ASPN Asporin in Homo sapiens [Q9BXN1]

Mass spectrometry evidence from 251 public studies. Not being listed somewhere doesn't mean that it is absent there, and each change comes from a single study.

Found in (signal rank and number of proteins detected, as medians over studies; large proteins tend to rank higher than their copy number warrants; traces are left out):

synovial membrane — no. 30 of 7000 (1 study)
sural nerve — no. 37 of 920 (1 study)
muscle-tendon tissue — no. 73 of 3000 (1 study)
outer annulus fibrosus — no. 53 of 1500 (1 study)
meninges — no. 79 of 3100 (1 study)
peripheral nerve — no. 36 of 450 (1 study)
inner annulus fibrosus — no. 66 of 970 (1 study)
cartilage — no. 55 of 620 (1 study)
carotid atherosclerotic plaque — no. 150 of 4400 (1 study)
palmar fascia — no. 29 of 160 (1 study)
pancreatic tumor — no. 170 of 5100 (4 studies, 100 to 180)
breast — no. 120 of 2300 (6 studies, 59 to 200)
pancreatic tumor stroma — no. 110 of 1900 (1 study)
aortic valve — no. 160 of 3800 (1 study)
NP/inner annulus fibrosus — no. 90 of 990 (1 study)
olfactory mucosa — no. 170 of 3300 (1 study)
mammary gland — no. 93 of 950 (1 study)
thoracic aorta — no. 290 of 6800 (1 study)
nasal mucosa — no. 180 of 2400 (2 studies, 85 to 260)
articular cartilage — no. 92 of 630 (3 studies, 45 to 170)
annulus fibrosus — no. 37 of 100 (1 study)
abdominal aorta — no. 95 of 600 (1 study)
nucleus pulposus — no. 120 of 830 (1 study)
dental pulp — no. 120 of 870 (1 study)
uterosacral ligament — no. 130 of 870 (1 study)
mitral valve — no. 190 of 1900 (2 studies, 63 to 320)
visceral adipose tissue — no. 220 of 2300 (3 studies, 140 to 800)
sonicate fluid — no. 250 of 2700 (1 study)
appendix — no. 220 of 2000 (1 study)
iris — no. 260 of 2800 (1 study)
articular cartilage superficial zone — no. 56 of 120 (1 study)
paraganglioma — no. 300 of 3500 (1 study)
pancreatic neuroendocrine neoplasm — no. 430 of 7000 (1 study)
meningioma — no. 180 of 1100 (1 study)
temporal artery — no. 380 of 4200 (1 study)
jaw bone — no. 82 of 190 (1 study)
bile duct — no. 320 of 2800 (2 studies, 120 to 520)
gingiva — no. 230 of 1400 (1 study)
ovary — no. 300 of 2300 (1 study)
peritoneum — no. 120 of 320 (1 study)
metastatic pancreatic ductal adenocarcinoma tumor — no. 540 of 7000 (1 study)
teratoma — no. 390 of 3400 (1 study)
midbrain organoids — no. 530 of 6300 (1 study)
arterial media — no. 180 of 670 (1 study)
oral squamous cell carcinoma — no. 460 of 4600 (1 study)
lymph node — no. 320 of 2000 (1 study)
skin — no. 320 of 2000 (13 studies, middle half 140 to 470)
kidney cortex — no. 490 of 4600 (2 studies, 400 to 590)
thyroid gland — no. 470 of 4100 (2 studies, 320 to 630)
breast tumor — no. 410 of 3100 (6 studies, 89 to 990)
intervertebral disc — no. 290 of 1400 (1 study)
prostate — no. 390 of 2500 (1 study)
femoral artery — no. 480 of 3600 (1 study)
interventricular septum — no. 590 of 5400 (1 study)
left ventricle myocardium — no. 440 of 2800 (1 study)
right atrial appendage — no. 550 of 3900 (1 study)
kidney tubulointerstitium — no. 740 of 6800 (1 study)
colon submucosa/wall — no. 500 of 3000 (1 study)
coronary artery — no. 280 of 880 (1 study)
lung fibroblasts on scaffold — no. 190 of 390 (1 study)
tumor — no. 780 of 6200 (1 study)
seminal vesicle — no. 430 of 1800 (1 study)
kidney — no. 560 of 3100 (8 studies, middle half 390 to 660)
liver metastasis — no. 890 of 7000 (1 study)
subcutaneous adipose tissue — no. 590 of 3100 (4 studies, 340 to 2000)
skeletal muscle — no. 510 of 2200 (13 studies, middle half 440 to 1200)
pancreatic tumor epithelium — no. 650 of 3200 (1 study)
dermis — no. 490 of 1800 (2 studies, 61 to 930)
transplanted colon organoids — no. 810 of 4700 (1 study)
colon — no. 780 of 4300 (7 studies, 280 to 2600)
alveolar type 2 epithelial cells — no. 620 of 2600 (1 study)
occipital artery — no. 790 of 4200 (1 study)
thyroid — no. 540 of 1900 (3 studies, 380 to 590)
cartilage chondrocytes — no. 690 of 3100 (1 study)
soleus muscle — no. 770 of 3600 (1 study)
heart — no. 860 of 4300 (2 studies, 820 to 910)
umbilical artery — no. 300 of 500 (1 study)
colon mucosa — no. 830 of 3700 (4 studies, 410 to 1000)
left ventricle — no. 960 of 5000 (5 studies, 670 to 2700)
head and neck squamous cell carcinoma tumor — no. 1300 of 9200 (1 study)
adrenal gland — no. 1100 of 5600 (2 studies, 510 to 1700)
jejunal mucosa — no. 1200 of 6400 (1 study)
melanoma — no. 1200 of 6100 (2 studies, 1100 to 1200)
heart left ventricle — no. 990 of 4300 (4 studies, 850 to 3800)
pancreatic stroma — no. 690 of 2000 (1 study)
skull — no. 1000 of 4200 (2 studies, 370 to 1700)
anus — no. 830 of 2600 (1 study)
ileum — no. 1000 of 3500 (1 study)
trigeminal ganglion — no. 820 of 2300 (1 study)
craniopharyngioma — no. 1100 of 3600 (1 study)
lung — no. 1000 of 3200 (10 studies, middle half 650 to 1500)
type 2 skeletal muscle fibers — no. 790 of 1900 (1 study)
iPSC-derived skeletal muscle cells — no. 630 of 1200 (1 study)
intestine — no. 900 of 2400 (2 studies, 710 to 1100)
melanoma tumor — no. 990 of 2700 (1 study)
articular chondrocytes — no. 1600 of 7200 (1 study)
left atrial appendage — no. 900 of 2200 (1 study)
fibroblastic foci — no. 860 of 2000 (2 studies, 680 to 1100)
terminal ileum — no. 770 of 1500 (1 study)
urinary bladder — no. 1200 of 3100 (2 studies, 1000 to 1300)
tonsil — no. 1300 of 3600 (2 studies, 610 to 1900)
oral squamous cell carcinoma tissue — no. 890 of 1700 (1 study)
colorectal tumor — no. 1500 of 4700 (4 studies, 950 to 3000)
lung tumor — no. 1900 of 6600 (3 studies, 1400 to 2700)
esophagus — no. 1600 of 4600 (4 studies, 660 to 3100)
pleura — no. 1800 of 5500 (1 study)
carotid artery — no. 1100 of 2200 (1 study)
type 1 skeletal muscle fibers — no. 1000 of 1900 (1 study)
intervertebral disc (Homo sapiens with Mycobacterium tuberculosis) — no. 900 of 1400 (1 study)
kidney tubules — no. 1700 of 5000 (1 study)
metastatic tumor — no. 1100 of 2100 (1 study)
cardiac organoids — no. 1800 of 5100 (2 studies, 900 to 2700)
iPSC-derived cardioids — no. 1800 of 4600 (1 study)
infrarenal aorta — no. 1300 of 2300 (1 study)
amnion — no. 1200 of 2100 (1 study)
skeletal muscle fibers — no. 1400 of 2800 (2 studies, 1100 to 1800)
skull bone marrow — no. 1800 of 4300 (1 study)
testis — no. 1200 of 2000 (1 study)
left atrium — no. 2100 of 5300 (1 study)
Burkitt lymphoma tumor — no. 2100 of 4900 (1 study)
myocardium — no. 1600 of 2800 (1 study)
Huh7 xenograft tumor (Homo sapiens with Mus musculus) — no. 2000 of 4400 (1 study)
exocrine pancreas parenchyma — no. 1500 of 2500 (1 study)
pancreas — no. 2400 of 6400 (3 studies, 710 to 2500)
pancreatic islets — no. 2500 of 6900 (1 study)
lentoid bodies — no. 3000 of 8700 (1 study)
ovarian tumor — no. 2900 of 7300 (3 studies, 2800 to 5700)
lung adenocarcinoma — no. 2400 of 4800 (2 studies, 600 to 4300)
liver — no. 2600 of 4800 (15 studies, middle half 1200 to 3000)
right atrium — no. 2700 of 5300 (1 study)
exocrine pancreas — no. 3200 of 6700 (1 study)
colon organoids — no. 3700 of 7400 (1 study)
Merkel cell carcinoma xenograft tumor (Homo sapiens with Mus musculus) — no. 5100 of 11000 (1 study)
medulloblastoma — no. 4400 of 7700 (2 studies, 3300 to 5600)
medulloblastoma tumor — no. 5700 of 8300 (1 study)
IMR-90 cells — no. 5900 of 8500 (1 study)

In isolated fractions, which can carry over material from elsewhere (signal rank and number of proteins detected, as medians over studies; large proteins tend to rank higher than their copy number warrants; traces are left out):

aortic valve, core matrisome extract — no. 29 of 740 (1 study)
dermis, guanidine-extractable matrix — no. 17 of 140 (1 study)
omentum, extracellular matrix — no. 42 of 730 (1 study)
palmar fascia, decellularized extracellular matrix — no. 52 of 430 (1 study)
fimbria, extracellular matrix-enriched fraction — no. 29 of 110 (1 study)
lung, insoluble fraction — no. 100 of 1400 (1 study)
kidney tubulointerstitium, extracellular matrix-enriched fraction — no. 110 of 1500 (1 study)
glomerulus, extracellular matrix-enriched fraction — no. 100 of 1100 (1 study)
skin, soluble ECM extract — no. 90 of 700 (1 study)
placenta, extracellular matrix — no. 150 of 1100 (1 study)
lung scaffold, decellularized extracellular matrix — no. 110 of 480 (1 study)
NALM-6 cells, SMA-resistant membranes — no. 160 of 580 (1 study)
skin, cellular extract — no. 320 of 1500 (1 study)
breast adipose tissue, extracellular vesicles — no. 410 of 2300 (1 study)
carotid atherosclerotic plaque, extracellular vesicles — no. 300 of 1100 (1 study)
aorta, heparin cation exchange peak — no. 390 of 1900 (1 study)
cerebral cortex, microvessels — no. 760 of 6100 (1 study)
aorta, anion exchange late peak — no. 340 of 1200 (1 study)
aorta, whole extract — no. 350 of 1200 (1 study)
PANC-1 cells, extracellular vesicles — no. 560 of 2500 (1 study)
breast fibroblasts, extracellular vesicles — no. 510 of 1900 (1 study)
blood plasma, depleted of abundant proteins — no. 710 of 3000 (3 studies, 240 to 830)
metastatic melanoma tissue, extracellular vesicles — no. 1500 of 6000 (1 study)

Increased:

human ASC/TERT1 adipose-derived mesenchymal stem cells carrying an empty vector | osteogenic induction for 14 days vs growth medium (day 0), mock control cells | quantified only in mock day 14 (n=3)
human ASC/TERT1 adipose-derived mesenchymal stem cells carrying a control shRNA vector | osteogenic induction for 14 days vs growth medium (day 0), control shRNA cells | quantified only in shCtrl day 14 (n=3)
colorectal carcinoma tissue vs colorectal adenoma tissue | colorectal cancer vs adenoma | 2.4x (n=30)
infrarenal abdominal aorta tissue from human adults | aneurysm tissue without thrombus vs control aorta | 7x (n=5)
decellularized extracellular matrix deposited by iPSC-derived cardiac fibroblasts | pro-fibrotic conditions (no bFGF, higher seeding density) vs control (bFGF) | 2.1x (n=3)
human iPSC-derived cardiomyocytes | day 60 vs day 5 of maturation, wild type | 2.8x (n=3)
human iPSC-derived cardiomyocytes | day 60 vs day 5 of maturation, cTnC D65A mutant | 5.1x (n=3)
kidney organoids differentiated from human induced pluripotent stem cells | day 34 vs day 22 of differentiation | 38x (n=3)
formalin-fixed paraffin-embedded liver tissue from patients with hepatocellular carcinoma | lymphocyte-rich hepatocellular carcinoma vs adjacent normal tissue | 1.9x (n=13)
RIPA-soluble protein fraction of human liver tissue | severe alcohol-related hepatitis vs healthy liver | 13x (n=11)
RIPA-soluble protein fraction of human liver tissue | alcohol-related cirrhosis vs healthy liver | 5.8x (n=11)
RIPA-insoluble protein fraction of human liver tissue | severe alcohol-related hepatitis vs healthy liver | 8.3x (n=11)
lung tissue biopsies from adult patients | idiopathic pulmonary fibrosis vs control | 2.8x (n=11)
formalin-fixed paraffin-embedded pancreas tissue from people | pancreatic ductal adenocarcinoma vs normal | 8.4x (n=9)
normal skin tissue adjacent to keloid scars from patients | keloid scar vs adjacent normal skin | 5x (n=6)
visceral abdominal adipose tissue of adults | severe obesity vs non-obese controls | 1.7x (n=16)

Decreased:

adrenal gland tissue from children | adrenocortical tumour vs normal adrenal tissue | 4.5x (n=32)
colon tissue from colorectal cancer patients | colorectal cancer tumor vs adjacent normal tissue | 14x (n=45)
colorectal adenocarcinoma tissue of colorectal cancer patients vs colonic mucosa of colorectal cancer patients | colorectal adenocarcinoma vs matched benign colonic mucosa | 3.5x (n=15)
ileal biopsies from patients with Crohn's disease | ulcer edge vs paired non-involved tissue | 1.9x (n=8)
laser-microdissected inner epidermis (excluding stratum corneum) of human skin biopsies | lesional vs non-lesional skin of psoriasis patients | 2.6x (n=8)
intestinal biopsies (ileum or colon) from newly diagnosed, treatment-naive patients and healthy controls | Crohn's disease vs healthy control | 3.6x (n=67)
skin biopsies of human volunteers and psoriasis patients | psoriatic lesional skin vs healthy skin | 3.9x (n=5)
full-thickness skin biopsies from leg wounds of healthy older adults | 2 days after wounding vs 1 day after wounding | 1.4x (n=14)
full-thickness skin biopsies from leg wounds of healthy older adults | 7 days after wounding vs 1 day after wounding | 2.6x (n=14)
sonicate fluid from arthroplasty components removed at revision surgery from people | periprosthetic joint infection vs non-infectious arthroplasty failure | 3x (n=24)
tissue-engineered human veins | reconditioning with whole blood vs decellularized | 1.5x (n=15)

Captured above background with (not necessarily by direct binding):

human cerebrospinal fluid peptides in the flow-through of mixed-mode anion exchange glycopeptide enrichment | nanoparticle set A enrichment vs no nanoparticles | quantified only in Nanoparticle A (n=2)
human cerebrospinal fluid peptides in the flow-through of mixed-mode anion exchange glycopeptide enrichment | nanoparticle set B enrichment vs no nanoparticles | quantified only in Nanoparticle B (n=2)

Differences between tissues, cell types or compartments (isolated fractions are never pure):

Homo sapiens | stroma vs tumor epithelium | 14x higher (n=15)
Homo sapiens | skull vs vertebra | 4.3x higher (n=15)
Homo sapiens | tumor cell compartment vs stroma compartment, primary tumor | 19x lower (n=12)
Homo sapiens | visceral vs subcutaneous adipose tissue | 6.1x higher (n=32)